**Proteome of cultured primary human brain microvascular endothelial cells (HBMVEC) [1-369 of 7755]**

Commercial primary human brain microvascular endothelial cells from three purchased batches were grown to confluence in EGM-2 endothelial medium on coated flasks, each for two passages, then pelleted for whole-cell proteomics. These primary cells serve as a reference for judging in vitro blood-brain barrier models, including an immortalized brain endothelial line and iPSC-derived brain endothelial cells.

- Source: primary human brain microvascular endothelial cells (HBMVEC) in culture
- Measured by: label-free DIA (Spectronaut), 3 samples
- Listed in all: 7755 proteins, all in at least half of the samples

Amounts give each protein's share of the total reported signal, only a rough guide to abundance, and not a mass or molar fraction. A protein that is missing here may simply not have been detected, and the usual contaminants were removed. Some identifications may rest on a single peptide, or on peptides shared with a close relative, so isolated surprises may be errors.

| Gene | Abundance (%) |
| --- | --- |
| ACTG1 | 3.6 |
| VIM | 2.1 |
| TUBA1B | 1.3 |
| GAPDH | 1.3 |
| EEF1A1 | 1.2 |
| ANXA2 | 1 |
| H2AX | 0.77 |
| TUBB | 0.75 |
| CFL1 | 0.73 |
| H4C1 | 0.7 |
| H2BC3 | 0.62 |
| HSP90AB1 | 0.56 |
| KRT8 | 0.56 |
| PFN1 | 0.52 |
| RPS27A | 0.51 |
| HSPA1A/HSPA1B | 0.5 |
| ENO1 | 0.49 |
| TUBB4B | 0.49 |
| HSPA8 | 0.48 |
| LGALS1 | 0.47 |
| PPIA | 0.47 |
| S100A10 | 0.41 |
| H3C15 | 0.4 |
| CALR | 0.4 |
| ACTA2 | 0.37 |
| PKM | 0.35 |
| PRDX1 | 0.35 |
| LDHB | 0.33 |
| ANXA1 | 0.33 |
| ACTN1 | 0.33 |
| H1-5 | 0.33 |
| ALDOA | 0.3 |
| TGM2 | 0.3 |
| TPI1 | 0.3 |
| H2BC12/H2BC12L/H2BC5/… | 0.29 |
| HSP90B1 | 0.28 |
| H1-4 | 0.28 |
| HSPA5 | 0.28 |
| HNRNPA1L2 | 0.28 |
| HNRNPA2B1 | 0.27 |
| S100A11 | 0.27 |
| NCL | 0.26 |
| HNRNPK | 0.25 |
| ANXA5 | 0.25 |
| ATP5F1B | 0.25 |
| MYL12B/MYL12A | 0.25 |
| YWHAZ | 0.25 |
| TPM3 | 0.24 |
| HSPB1 | 0.24 |
| FKBP1A | 0.24 |
| S100A6 | 0.24 |
| BARD1 | 0.24 |
| LDHA | 0.24 |
| TUBB2B | 0.23 |
| RPL27A | 0.23 |
| MYH9 | 0.23 |
| RPS14 | 0.23 |
| FLNA | 0.22 |
| HNRNPD | 0.22 |
| SLC25A5 | 0.22 |
| TRAP1 | 0.21 |
| GSTP1 | 0.21 |
| HNRNPC | 0.21 |
| TUBB6 | 0.21 |
| NPM1 | 0.2 |
| P4HB | 0.2 |
| LMNA | 0.2 |
| HSP90AA1 | 0.2 |
| RPS25 | 0.2 |
| PPIB | 0.19 |
| RPS18 | 0.19 |
| AHNAK | 0.19 |
| HSPD1 | 0.18 |
| EEF1D | 0.18 |
| KBTBD3 | 0.18 |
| RPL18 | 0.18 |
| MSN | 0.18 |
| RDX | 0.18 |
| PDIA3 | 0.18 |
| MIF | 0.17 |
| CLIC1 | 0.17 |
| TAGLN2 | 0.17 |
| RPL6 | 0.17 |
| YWHAB | 0.17 |
| EEF2 | 0.17 |
| RPSA | 0.16 |
| PDIA6 | 0.16 |
| RPS3 | 0.16 |
| MYL6B | 0.16 |
| ATP5F1A | 0.16 |
| TXNDC5 | 0.16 |
| RTN4 | 0.16 |
| EEF1B2 | 0.16 |
| GSTO1 | 0.16 |
| CSTF2T | 0.15 |
| RPLP0 | 0.15 |
| MYH10 | 0.15 |
| PGAM1 | 0.15 |
| RAN | 0.15 |
| ANPEP | 0.14 |
| RPL7A | 0.14 |
| RPS19 | 0.14 |
| TPM4 | 0.14 |
| PCBP2 | 0.14 |
| CKAP4 | 0.14 |
| CALM1/CALM2/CALM3 | 0.14 |
| PGK1 | 0.14 |
| CLTC | 0.14 |
| MDH2 | 0.14 |
| CAV1 | 0.14 |
| EIF4A2 | 0.13 |
| FUS | 0.13 |
| RPL13 | 0.13 |
| RPLP2 | 0.13 |
| HSPE1 | 0.13 |
| EIF5A | 0.13 |
| RPS8 | 0.13 |
| FAU | 0.13 |
| RPL12 | 0.13 |
| MCAM | 0.13 |
| DDX17 | 0.13 |
| TKT | 0.13 |
| TPM2 | 0.13 |
| YWHAQ | 0.13 |
| NES | 0.12 |
| RPS6 | 0.12 |
| HMGA1 | 0.12 |
| RPL15 | 0.12 |
| PCBP1 | 0.12 |
| RPL14 | 0.12 |
| CANX | 0.12 |
| LASP1 | 0.12 |
| MYL6 | 0.12 |
| CLIC4 | 0.12 |
| TPM1 | 0.12 |
| RPL17 | 0.11 |
| RPL13A | 0.11 |
| ARHGDIA | 0.11 |
| YBX1 | 0.11 |
| FLNB | 0.11 |
| TALDO1 | 0.11 |
| RPL19 | 0.11 |
| HNRNPU | 0.11 |
| VCP | 0.11 |
| MARCKS | 0.11 |
| YWHAE | 0.11 |
| SLC25A3 | 0.11 |
| RPS2 | 0.11 |
| RPN1 | 0.11 |
| PLS3 | 0.11 |
| RPS9 | 0.1 |
| CAVIN1 | 0.1 |
| RPS10 | 0.1 |
| SET | 0.1 |
| XRCC6 | 0.1 |
| HSPA9 | 0.1 |
| RPS3A | 0.1 |
| CALU | 0.1 |
| RPL11 | 0.1 |
| RPL7 | 0.099 |
| ACTR3 | 0.098 |
| CD59 | 0.098 |
| ZYX | 0.097 |
| ACTN4 | 0.097 |
| RPL4 | 0.096 |
| PGD | 0.096 |
| ENG | 0.095 |
| SERPINH1 | 0.094 |
| C1QBP | 0.093 |
| RACK1 | 0.093 |
| WDR1 | 0.093 |
| RPS20 | 0.093 |
| RNH1 | 0.092 |
| RPS5 | 0.092 |
| MVP | 0.092 |
| HNRNPH1 | 0.091 |
| RPL22 | 0.09 |
| RPS27L | 0.09 |
| PRDX6 | 0.089 |
| NME2 | 0.088 |
| BUB1 | 0.088 |
| RPL23 | 0.088 |
| RPL3 | 0.088 |
| ALDOC | 0.087 |
| CD9 | 0.087 |
| RPS11 | 0.086 |
| HMGB1 | 0.086 |
| CAPZA1 | 0.086 |
| PDIA4 | 0.086 |
| SH3BGRL3 | 0.086 |
| LMNB2 | 0.085 |
| HNRNPA3 | 0.085 |
| RPL36 | 0.085 |
| EEF1G | 0.083 |
| TXN | 0.083 |
| VWF | 0.083 |
| NACA | 0.083 |
| RPL8 | 0.083 |
| FSCN1 | 0.083 |
| RAB7A | 0.082 |
| VDAC1 | 0.082 |
| RPS12 | 0.082 |
| GDI2 | 0.082 |
| PTMA | 0.081 |
| RAB5C | 0.081 |
| ITGB1 | 0.081 |
| FABP5 | 0.081 |
| RPS28 | 0.08 |
| PA2G4 | 0.079 |
| KRT18 | 0.079 |
| G3BP1 | 0.079 |
| STIP1 | 0.079 |
| PRDX4 | 0.078 |
| TRIM28 | 0.078 |
| RPL23A | 0.078 |
| FLNC | 0.078 |
| PECAM1 | 0.078 |
| CCT8 | 0.077 |
| RPL10A | 0.077 |
| PHB1 | 0.077 |
| GOT2 | 0.076 |
| CCT3 | 0.076 |
| VDAC2 | 0.075 |
| TUBA8 | 0.075 |
| RPS4X | 0.075 |
| CALD1 | 0.074 |
| ERH | 0.074 |
| RPL26L1 | 0.074 |
| CS | 0.073 |
| RPS15A | 0.073 |
| CSRP1 | 0.073 |
| RAB11B | 0.072 |
| RAB1B | 0.072 |
| TUFM | 0.072 |
| PRDX3 | 0.072 |
| PLEC | 0.071 |
| VAT1 | 0.071 |
| ST13 | 0.071 |
| RPL24 | 0.071 |
| ATP5PD | 0.071 |
| SRSF3 | 0.071 |
| SUB1 | 0.071 |
| SYNCRIP | 0.07 |
| YWHAH | 0.07 |
| AKAP12 | 0.07 |
| CAP1 | 0.069 |
| UBE2V1 | 0.069 |
| TMEM109 | 0.069 |
| RCN1 | 0.068 |
| HNRNPM | 0.068 |
| TNKS1BP1 | 0.068 |
| KATNAL2 | 0.068 |
| GNAI2 | 0.068 |
| RHOA | 0.068 |
| EHD4 | 0.067 |
| OR1M1 | 0.067 |
| RAC1 | 0.067 |
| HNRNPDL | 0.067 |
| MDH1 | 0.067 |
| BSG | 0.066 |
| CRIP2 | 0.066 |
| GTF3C4 | 0.066 |
| CAPZB | 0.066 |
| PTGES3 | 0.066 |
| ERP29 | 0.066 |
| ICAM2 | 0.065 |
| PNP | 0.065 |
| UBA1 | 0.065 |
| FASN | 0.064 |
| SRP9 | 0.064 |
| EIF4H | 0.064 |
| ARHGDIB | 0.064 |
| CD63 | 0.064 |
| H2AC20/H2AC18 | 0.064 |
| H2AC21 | 0.064 |
| RPL28 | 0.064 |
| NAP1L1 | 0.063 |
| CAPN2 | 0.063 |
| SFPQ | 0.063 |
| PHB2 | 0.063 |
| ATP1A1 | 0.062 |
| SOD1 | 0.062 |
| RPL27 | 0.062 |
| UBE2N | 0.062 |
| EFTUD2 | 0.062 |
| RPL29 | 0.062 |
| HNRNPF | 0.061 |
| CDC37 | 0.061 |
| SRSF1 | 0.061 |
| XRCC5 | 0.06 |
| RPL5 | 0.06 |
| VCL | 0.06 |
| COX5A | 0.059 |
| LAMP2 | 0.058 |
| RPS17 | 0.058 |
| CCT2 | 0.058 |
| SUMO3 | 0.058 |
| DPYSL2 | 0.058 |
| SRSF2 | 0.057 |
| RPS13 | 0.057 |
| VAPA | 0.057 |
| ANXA6 | 0.057 |
| HNRNPA0 | 0.057 |
| TXNRD1 | 0.057 |
| LMNB1 | 0.056 |
| RPL35 | 0.056 |
| EIF4A1 | 0.056 |
| YBX3 | 0.055 |
| TMED9 | 0.055 |
| THBS1 | 0.055 |
| RANBP1 | 0.055 |
| PODXL | 0.054 |
| DYNC1H1 | 0.054 |
| HDLBP | 0.054 |
| PRDX5 | 0.054 |
| DDX39B | 0.054 |
| TMPO | 0.053 |
| GANAB | 0.053 |
| LRRC59 | 0.053 |
| BANF1 | 0.053 |
| RCN3 | 0.053 |
| RRBP1 | 0.053 |
| PTBP1 | 0.053 |
| IFITM3 | 0.053 |
| PSME1 | 0.053 |
| MYOF | 0.053 |
| CSTB | 0.053 |
| ATP2A2 | 0.052 |
| JPT1 | 0.052 |
| BASP1 | 0.052 |
| CYB5B | 0.052 |
| NAP1L4 | 0.052 |
| ARPC4 | 0.051 |
| LAMP1 | 0.051 |
| CTNNA1 | 0.051 |
| COPA | 0.05 |
| IQGAP1 | 0.05 |
| PSMB1 | 0.05 |
| HLA-A | 0.05 |
| HADHB | 0.05 |
| PARK7 | 0.049 |
| RPS16 | 0.049 |
| RBBP7 | 0.049 |
| DDX5 | 0.049 |
| CCT4 | 0.049 |
| EWSR1 | 0.049 |
| ILF3 | 0.049 |
| CCT6B | 0.048 |
| S100A13 | 0.048 |
| KPNB1 | 0.048 |
| TNPO1 | 0.048 |
| MT-CO2 | 0.048 |
| SWAP70 | 0.048 |
| ITGA5 | 0.048 |
| PSMC2 | 0.048 |
| NONO | 0.048 |
| PPP1CA | 0.048 |
| STT3A | 0.048 |
| COPB1 | 0.047 |
| ACAT1 | 0.047 |
| DHX15 | 0.047 |
| SRRM2 | 0.047 |
| RPS4Y1 | 0.047 |
| MAP4 | 0.047 |
| PRKDC | 0.047 |
| PRKCSH | 0.047 |
| FBL | 0.047 |
| APEX1 | 0.047 |
| ATP1B3 | 0.047 |

The most abundant proteins are cytoskeletal (actins, vimentin, tubulins, cofilin, profilin), glycolytic enzymes, chaperones and histones, as expected for proliferating cultured cells. Smooth-muscle actin (ACTA2) and keratin 8 also rank high, which cultured endothelial cells can express.